Danio rerio Major histocompatibility complex class I UBA precursor (mhc1uba) [Q31365]

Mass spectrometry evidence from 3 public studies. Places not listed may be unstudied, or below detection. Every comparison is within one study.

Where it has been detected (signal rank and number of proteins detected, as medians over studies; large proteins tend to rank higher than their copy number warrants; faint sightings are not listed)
* liver | no. 1200 of 5200 (1 study)
* testis | no. 570 of 1100 (1 study)
* PAC2 cells | no. 3100 of 6400 (1 study)

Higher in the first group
* day 14 (stationary phase) vs day 8 (exponential phase) [zebrafish PAC2 embryonic cell line cultured cells]: 1.8x (n=4)
* day 28 (late stationary phase) vs day 4 (early exponential phase) [zebrafish PAC2 embryonic cell line cultured cells]: 2.1x (n=3)